ccoP-I Cbb3-type cytochrome c oxidase subunit, Pseudomonas putida

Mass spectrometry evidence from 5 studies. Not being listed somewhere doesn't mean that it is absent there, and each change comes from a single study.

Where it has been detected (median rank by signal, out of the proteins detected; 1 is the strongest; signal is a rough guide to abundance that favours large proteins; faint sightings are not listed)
- cultured cells: no. 200 of 2100 (5 studies, 190 to 1000)

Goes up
- L-malate added to D-alanine vs D-alanine alone, in engineered Pseudomonas putida KT2440 strain grown in M9 minimal medium: 1.5x (n=3)
- 0.5 uM PQQ vs DMSO, start-phase culture, in Pseudomonas putida KT2440 cells: 1.6x (n=4)
- 50 uM PQQ vs DMSO, start-phase culture, in Pseudomonas putida KT2440 cells: 1.5x (n=4)

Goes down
- p-coumarate added to D-alanine and L-malate vs D-alanine and L-malate alone, in engineered Pseudomonas putida KT2440 strain grown in M9 minimal medium: 2.7x (n=3)
- isoprenol vs no isoprenol, in Pseudomonas putida KT2440 strain HGL0496 cultured in M9 glucose medium: 9.2x (n=3)
- isoprenol vs no isoprenol, in Pseudomonas putida KT2440 strain HGL0500 cultured in M9 glucose medium: 11x (n=3)
- isoprenol vs no isoprenol, in Pseudomonas putida KT2440 strain HGL0638 cultured in M9 glucose medium: 14x (n=3)
- isoprenol vs no isoprenol, in Pseudomonas putida KT2440 strain HGL0640 cultured in M9 glucose medium: 3.6x (n=3)